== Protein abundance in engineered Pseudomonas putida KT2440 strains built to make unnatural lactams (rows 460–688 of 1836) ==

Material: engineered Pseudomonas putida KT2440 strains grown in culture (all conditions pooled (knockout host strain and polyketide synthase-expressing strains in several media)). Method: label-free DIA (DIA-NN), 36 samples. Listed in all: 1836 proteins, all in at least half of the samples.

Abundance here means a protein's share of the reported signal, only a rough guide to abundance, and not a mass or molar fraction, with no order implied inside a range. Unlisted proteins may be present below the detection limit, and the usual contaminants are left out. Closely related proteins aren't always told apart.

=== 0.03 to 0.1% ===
{"symbol": "aapP", "protein_name": "General amino acid ABC transporter, ATP-binding protein"}
{"symbol": "ABFPUB_001126", "protein_name": ""}
{"symbol": "ahpC", "protein_name": "Alkyl hydroperoxide reductase, C subunit"}
{"symbol": "ansB", "protein_name": "Glutaminase-asparaginase"}
{"symbol": "argJ", "protein_name": "Arginine biosynthesis bifunctional protein ArgJ"}
{"symbol": "atpC", "protein_name": "ATP synthase epsilon chain"}
{"symbol": "bamD", "protein_name": "Outer membrane protein assembly factor BamD"}
{"symbol": "bioD", "protein_name": "ATP-dependent dethiobiotin synthetase BioD"}
{"symbol": "cyoA", "protein_name": "Cytochrome o ubiquinol oxidase, subunit II"}
{"symbol": "cyoB", "protein_name": "Cytochrome o ubiquinol oxidase, subunit I"}
{"symbol": "cysB", "protein_name": "Transcriptional regulator CysB"}
{"symbol": "cysD", "protein_name": "Sulfate adenylyltransferase subunit 2"}
{"symbol": "dapA", "protein_name": "4-hydroxy-tetrahydrodipicolinate synthase"}
{"symbol": "fadD", "protein_name": "Long-chain-fatty-acid-CoA ligase"}
{"symbol": "fpr", "protein_name": "Ferredoxin--NADP reductase"}
{"symbol": "fruB", "protein_name": "Phosphotransferase system, fructose-specific EI/HPr/EIIA components"}
{"symbol": "ftsY", "protein_name": "Signal recognition particle receptor FtsY"}
{"symbol": "fur", "protein_name": "Transcriptional regulator Fur"}
{"symbol": "gcvP2", "protein_name": "Glycine dehydrogenase (decarboxylating) 2"}
{"symbol": "gcvT-1", "protein_name": "Aminomethyltransferase"}
{"symbol": "glmM", "protein_name": "Phosphoglucosamine mutase"}
{"symbol": "glnE", "protein_name": "Bifunctional glutamine synthetase adenylyltransferase/adenylyl-removing enzyme"}
{"symbol": "gnd", "protein_name": "6-phosphogluconate dehydrogenase"}
{"symbol": "hpd", "protein_name": "4-hydroxyphenylpyruvate dioxygenase"}
{"symbol": "hpf", "protein_name": "Ribosome hibernation promoting factor"}
{"symbol": "hprA", "protein_name": "Glycerate dehydrogenase"}
{"symbol": "hslO", "protein_name": "33 kDa chaperonin"}
{"symbol": "hslV", "protein_name": "ATP-dependent protease subunit HslV"}
{"symbol": "hupA", "protein_name": "DNA-binding protein HU-alpha"}
{"symbol": "lolA", "protein_name": "Outer-membrane lipoprotein carrier protein"}
{"symbol": "lptE", "protein_name": "LPS-assembly lipoprotein LptE"}
{"symbol": "lysA-2", "protein_name": "Diaminopimelate decarboxylase"}
{"symbol": "metZ", "protein_name": "O-succinylhomoserine sulfhydrylase"}
{"symbol": "nuoB", "protein_name": "NADH-quinone oxidoreductase subunit B"}
{"symbol": "nusG", "protein_name": "Transcription termination/antitermination protein NusG"}
{"symbol": "parE", "protein_name": "DNA topoisomerase 4 subunit B"}
{"symbol": "petA", "protein_name": "Ubiquinol-cytochrome c reductase iron-sulfur subunit"}
{"symbol": "petC", "protein_name": "Ubiquinol--cytochrome c reductase, cytochrome c1"}
{"symbol": "ppiC-2", "protein_name": "Peptidyl-prolyl cis-trans isomerase C"}
{"symbol": "PP_0482", "protein_name": "Ferroxidase"}
{"symbol": "PP_0570", "protein_name": "Extracellular protein, putative"}
{"symbol": "PP_0759", "protein_name": "Peptidase M48 domain-containing protein"}
{"symbol": "PP_0824", "protein_name": "Phosphate ABC transporter, periplasmic phosphate-binding protein, putative"}
{"symbol": "PP_0837", "protein_name": "Regulator of flagellation"}
{"symbol": "PP_0858", "protein_name": "Aminotransferase, class I"}
{"symbol": "PP_0864", "protein_name": "Ornithine decarboxylase, putative"}
{"symbol": "PP_0953", "protein_name": "ABC transporter, ATP-binding protein, putative"}
{"symbol": "PP_1014", "protein_name": "Aldose-ketose isomerase"}
{"symbol": "PP_1347", "protein_name": "Glutathione S-transferase family protein"}
{"symbol": "PP_1726", "protein_name": "ABC transporter, periplasmic binding protein"}
{"symbol": "PP_2131", "protein_name": "ABC transporter, ATP-binding protein"}
{"symbol": "PP_2152", "protein_name": "Glycerophosphoryl diester phosphodiesterase, putative"}
{"symbol": "PP_2189", "protein_name": "DUF883 domain-containing protein"}
{"symbol": "PP_2233", "protein_name": "Hydrolase, isochorismatase family"}
{"symbol": "PP_2238", "protein_name": "Peptidase, M24 family protein"}
{"symbol": "PP_2867", "protein_name": "Pyridine nucleotide-disulphide oxidoreductase family protein"}
{"symbol": "PP_2907", "protein_name": "DNA-binding response regulator"}
{"symbol": "PP_2933", "protein_name": "Glutathione S-transferase family protein"}
{"symbol": "PP_3099", "protein_name": "Uricase/urate oxidase"}
{"symbol": "PP_3106", "protein_name": "Uncharacterized protein"}
{"symbol": "PP_3383", "protein_name": "Gluconate dehydrogenase, putative"}
{"symbol": "PP_3421", "protein_name": "Histidine kinase"}
{"symbol": "PP_3578", "protein_name": "Phosphoglucomutase, alpha-D-glucose phosphate-specific"}
{"symbol": "PP_3775", "protein_name": "Sarcosine oxidase, putative"}
{"symbol": "PP_4051", "protein_name": "Malto-oligosyltrehalose trehalohydrolase"}
{"symbol": "PP_4150", "protein_name": "Peptide ABC transporter, ATP-binding protein"}
{"symbol": "PP_4521", "protein_name": "Aerotaxis receptor, putative"}
{"symbol": "PP_4570", "protein_name": "Aspartyl/asparaginy/proline hydroxylase domain-containing protein"}
{"symbol": "PP_4682", "protein_name": "Lipoprotein, putative"}
{"symbol": "PP_4696", "protein_name": "Nitrogen regulation protein NR(I)"}
{"symbol": "PP_4798", "protein_name": "Membrane-bound lytic murein transglycosylase, putative"}
{"symbol": "PP_4888", "protein_name": "Methyl-accepting chemotaxis transducer, putative"}
{"symbol": "PP_4975", "protein_name": "Long-chain acyl-CoA thioester hydrolase family protein"}
{"symbol": "PP_5184", "protein_name": "Glutamine synthetase, putative"}
{"symbol": "PP_5187", "protein_name": "Thiamine triphosphatase"}
{"symbol": "PP_5196", "protein_name": "Iron ABC transporter, periplasmic iron-binding protein, putative"}
{"symbol": "PP_5278", "protein_name": "Aldehyde dehydrogenase family protein"}
{"symbol": "PP_5341", "protein_name": "ABC transporter, periplasmic polyamine-binding protein, putative"}
{"symbol": "PP_5395", "protein_name": "N(4)-bis(aminopropyl)spermidine synthase C-terminal domain-containing protein"}
{"symbol": "proC-1", "protein_name": "Pyrroline-5-carboxylate reductase"}
{"symbol": "proC-2", "protein_name": "Pyrroline-5-carboxylate reductase"}
{"symbol": "purD", "protein_name": "Phosphoribosylamine--glycine ligase"}
{"symbol": "pyrH", "protein_name": "Uridylate kinase"}
{"symbol": "rapA", "protein_name": "RNA polymerase-associated protein RapA"}
{"symbol": "ribBA-1", "protein_name": "3,4-dihydroxy-2-butanone 4-phosphate synthase"}
{"symbol": "rmlA", "protein_name": "Glucose-1-phosphate thymidylyltransferase"}
{"symbol": "rpmI", "protein_name": "Large ribosomal subunit protein bL35"}
{"symbol": "rpsT", "protein_name": "Small ribosomal subunit protein bS20"}
{"symbol": "sdhC", "protein_name": "Succinate dehydrogenase, cytochrome b556 subunit"}
{"symbol": "secY", "protein_name": "Protein translocase subunit SecY"}
{"symbol": "serB", "protein_name": "Phosphoserine phosphatase"}
{"symbol": "sodB", "protein_name": "Superoxide dismutase [Fe]"}
{"symbol": "speA", "protein_name": "Biosynthetic arginine decarboxylase"}
{"symbol": "spoT", "protein_name": "Guanosine-3',5'-bis(Diphosphate) 3'-pyrophosphohydrolase"}
{"symbol": "suhB", "protein_name": "Extragenic suppressor protein SuhB"}
{"symbol": "tal", "protein_name": "Transaldolase"}
{"symbol": "trpC", "protein_name": "Indole-3-glycerol phosphate synthase"}
{"symbol": "trxB", "protein_name": "Thioredoxin reductase"}
{"symbol": "ureG", "protein_name": "Urease accessory protein UreG"}
{"symbol": "uvrA", "protein_name": "UvrABC system protein A"}

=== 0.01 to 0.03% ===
{"symbol": "acdA", "name": "Acyl-CoA dehydrogenase"}
{"symbol": "algC", "name": "Phosphomannomutase/phosphoglucomutase"}
{"symbol": "amn", "name": "AMP nucleosidase"}
{"symbol": "amtB", "name": "Ammonium transporter"}
{"symbol": "aroC", "name": "Chorismate synthase"}
{"symbol": "aroF-1", "name": "Phospho-2-dehydro-3-deoxyheptonate aldolase"}
{"symbol": "ccoP-1", "name": "Cbb3-type cytochrome c oxidase subunit"}
{"symbol": "coaBC", "name": "Phosphopantothenoylcysteine decarboxylase/phosphopantothenate--cysteine ligase"}
{"symbol": "cobW", "name": "Cobalamin biosynthesis protein CobW"}
{"symbol": "codA", "name": "Cytosine deaminase"}
{"symbol": "csrA", "name": "Translational regulator CsrA"}
{"symbol": "cstA", "name": "Carbon starvation protein CstA"}
{"symbol": "eco", "name": "Ecotin"}
{"symbol": "elbB", "name": "Enhancing lycopene biosynthesis protein 2"}
{"symbol": "eutB", "name": "Ethanolamine ammonia-lyase, heavy subunit"}
{"symbol": "fadAx", "name": "3-ketoacyl-CoA thiolase"}
{"symbol": "fadB1x", "name": "Enoyl-CoA hydratase/isomerase FadB1x"}
{"symbol": "folD2", "name": "Bifunctional protein FolD 2"}
{"symbol": "gdhA", "name": "Glutamate dehydrogenase"}
{"symbol": "glmS", "name": "Glutamine--fructose-6-phosphate aminotransferase [isomerizing]"}
{"symbol": "glyQ", "name": "Glycine--tRNA ligase alpha subunit"}
{"symbol": "gnuK", "name": "Gluconokinase"}
{"symbol": "gor", "name": "Glutathione reductase"}
{"symbol": "gpsA", "name": "Glycerol-3-phosphate dehydrogenase [NAD(P)+]"}
{"symbol": "greA", "name": "Transcription elongation factor GreA"}
{"symbol": "hisC", "name": "Histidinol-phosphate aminotransferase"}
{"symbol": "hisG", "name": "ATP phosphoribosyltransferase"}
{"symbol": "hrpA", "name": "ATP-dependent helicase HrpA"}
{"symbol": "hscA", "name": "Chaperone protein HscA homolog"}
{"symbol": "iscU", "name": "Iron-sulfur cluster assembly scaffold protein IscU"}
{"symbol": "kdsA1", "name": "2-dehydro-3-deoxyphosphooctonate aldolase 1"}
{"symbol": "kdsA2", "name": "2-dehydro-3-deoxyphosphooctonate aldolase 2"}
{"symbol": "kdsB", "name": "3-deoxy-manno-octulosonate cytidylyltransferase"}
{"symbol": "leuD", "name": "3-isopropylmalate dehydratase small subunit"}
{"symbol": "lptA", "name": "Lipopolysaccharide export system protein LptA"}
{"symbol": "map", "name": "Methionine aminopeptidase"}
{"symbol": "mcpS", "name": "Methyl-accepting chemotaxis protein McpS"}
{"symbol": "metH", "name": "5-methyltetrahydrofolate--homocysteine methyltransferase"}
{"symbol": "minC", "name": "Probable septum site-determining protein MinC"}
{"symbol": "mnmE", "name": "tRNA modification GTPase MnmE"}
{"symbol": "mscL", "name": "Large-conductance mechanosensitive channel"}
{"symbol": "msrA", "name": "Peptide methionine sulfoxide reductase MsrA"}
{"symbol": "murC", "name": "UDP-N-acetylmuramate--L-alanine ligase"}
{"symbol": "nadC", "name": "Nicotinate-nucleotide pyrophosphorylase"}
{"symbol": "ndh", "name": "NADH dehydrogenase"}
{"symbol": "oprB-1", "name": "Porin B"}
{"symbol": "oprD", "name": "Porin D"}
{"symbol": "panC", "name": "Pantothenate synthetase"}
{"symbol": "pheA", "name": "Chorismate mutase/prephenate dehydratase"}
{"symbol": "potG", "name": "Polyamine-transporting ATPase"}
{"symbol": "ppnP", "name": "Pyrimidine/purine nucleoside phosphorylase"}
{"symbol": "ppx", "name": "Exopolyphosphatase"}
{"symbol": "PP_0018", "name": "TIGR04255 family protein"}
{"symbol": "PP_0116", "name": "Lipoprotein, putative"}
{"symbol": "PP_0120", "name": "Zinc ABC transporter, periplasmic zinc-binding protein ZnuA, putative"}
{"symbol": "PP_0127", "name": "Thiol:disulfide interchange protein"}
{"symbol": "PP_0188", "name": "Uroporphyrin-III C-methyltransferase, putative"}
{"symbol": "PP_0202", "name": "CBS domain protein"}
{"symbol": "PP_0596", "name": "Beta-alanine--pyruvate transaminase"}
{"symbol": "PP_0640", "name": "ATPase AAA-type core domain-containing protein"}
{"symbol": "PP_0750", "name": "Aminopeptidase"}
{"symbol": "PP_0797", "name": "DUF2383 domain-containing protein"}
{"symbol": "PP_0855", "name": "Ancillary SecYEG translocon subunit"}
{"symbol": "PP_0885", "name": "Dipeptide ABC transporter, periplasmic peptide-binding protein"}
{"symbol": "PP_0973", "name": "Nucleoid-associated protein PP_0973"}
{"symbol": "PP_1081", "name": "Glutaredoxin"}
{"symbol": "PP_1111", "name": "Synthetase, putative"}
{"symbol": "PP_1235", "name": "AhpC/TSA family protein"}
{"symbol": "PP_1314", "name": "Oxidoreductase, aldo/keto reductase family"}
{"symbol": "PP_1372", "name": "AAA+ ATPase domain-containing protein"}
{"symbol": "PP_1518", "name": "DUF4197 domain-containing protein"}
{"symbol": "PP_1588", "name": "Aminotransferase, class I"}
{"symbol": "PP_1616", "name": "D-isomer specific 2-hydroxyacid dehydrogenase family protein"}
{"symbol": "PP_1663", "name": "Dehydrogenase"}
{"symbol": "PP_1787", "name": "Tetratricopeptide repeat protein"}
{"symbol": "PP_1791", "name": "Aldolase/synthase, putative"}
{"symbol": "PP_1814", "name": "DUF2897 family protein"}
{"symbol": "PP_1845", "name": "Enoyl-CoA hydratase/isomerase family protein"}
{"symbol": "PP_1872", "name": "Aminotransferase, class I"}
{"symbol": "PP_1876", "name": "ATP/GTP-binding protein of the AAA+ family"}
{"symbol": "PP_2006", "name": "Protein OrfX2/OrfX3/P47 domain-containing protein"}
{"symbol": "PP_2132", "name": "Universal stress protein"}
{"symbol": "PP_2292", "name": "Uncharacterized protein"}
{"symbol": "PP_2307", "name": "CHAD domain-containing protein"}
{"symbol": "PP_2310", "name": "Methyl-accepting chemotaxis transducer"}
{"symbol": "PP_2355", "name": "Response regulator"}
{"symbol": "PP_2442", "name": "UPF0502 protein PP_2442"}
{"symbol": "PP_2627", "name": "Type VI secretion system membrane subunit TssM"}
{"symbol": "PP_2685", "name": "Peptidase"}
{"symbol": "PP_3071", "name": "Acetoacetyl-CoA synthetase, putative"}
{"symbol": "PP_3091", "name": "ImcF-like family protein"}
{"symbol": "PP_3095", "name": "Chaperone-associated ATPase, putative"}
{"symbol": "PP_3107", "name": "DUF1795 domain-containing protein"}
{"symbol": "PP_3127", "name": "Exopolysaccharide transport protein, putative"}
{"symbol": "PP_3382", "name": "Gluconate dehydrogenase cytochrome c subunit, putative"}
{"symbol": "PP_3693", "name": "Transcriptional regulator MvaT, P16 subunit, putative"}
{"symbol": "PP_3761", "name": "Sensor histidine kinase/response regulator"}
{"symbol": "PP_3768", "name": "Shikimate 5-dehydrogenase/quinate 5-dehydrogenase family protein"}
{"symbol": "PP_3904", "name": "Uncharacterized protein"}
{"symbol": "PP_4053", "name": "Glycosyl hydrolase, putative"}
{"symbol": "PP_4147", "name": "Peptide ABC transporter, periplamic peptide-binding protein"}
{"symbol": "PP_4283", "name": "Transcriptional regulator, GntR family"}
{"symbol": "PP_4499", "name": "Sua5/YciO/YrdC/YwlC family protein"}
{"symbol": "PP_4639", "name": "CobW/P47K family protein"}
{"symbol": "PP_4819", "name": "Zinc finger/thioredoxin putative domain-containing protein"}
{"symbol": "PP_4863", "name": "Branched-chain amino acid ABC transporter, ATP-binding protein"}
{"symbol": "PP_4898", "name": "tRNA threonylcarbamoyladenosine biosynthesis protein TsaE"}
{"symbol": "PP_4911", "name": "ABC-type transport auxiliary lipoprotein component domain-containing protein"}
{"symbol": "PP_4959", "name": "Sensory box protein/response regulator"}
{"symbol": "PP_5057", "name": "Peptidase, M23/M37 family"}
{"symbol": "PP_5156", "name": "DUF4399 domain-containing protein"}
{"symbol": "PP_5165", "name": "Lipoprotein, putative"}
{"symbol": "PP_5206", "name": "Membrane fusion protein"}
{"symbol": "PP_5258", "name": "Aldehyde dehydrogenase family protein"}
{"symbol": "PP_5283", "name": "Periplasmic dipeptide-binding protein, putative"}
{"symbol": "proA", "name": "Gamma-glutamyl phosphate reductase"}
{"symbol": "purE", "name": "N5-carboxyaminoimidazole ribonucleotide mutase"}
{"symbol": "purK", "name": "N5-carboxyaminoimidazole ribonucleotide synthase"}
{"symbol": "pyrE", "name": "Orotate phosphoribosyltransferase"}
{"symbol": "pyrF", "name": "Orotidine 5'-phosphate decarboxylase"}
{"symbol": "rlmL", "name": "Ribosomal RNA large subunit methyltransferase K/L"}
{"symbol": "rsmH", "name": "Ribosomal RNA small subunit methyltransferase H"}
{"symbol": "sdhD", "name": "Succinate dehydrogenase, hydrophobic membrane anchor protein"}
{"symbol": "tldD", "name": "TldD protein"}
{"symbol": "trpD", "name": "Anthranilate phosphoribosyltransferase"}
{"symbol": "tyrS", "name": "Tyrosine--tRNA ligase"}
{"symbol": "ubiE", "name": "Ubiquinone/menaquinone biosynthesis C-methyltransferase UbiE"}
{"symbol": "upp", "name": "Uracil phosphoribosyltransferase"}
{"symbol": "yidC", "name": "Membrane protein insertase YidC"}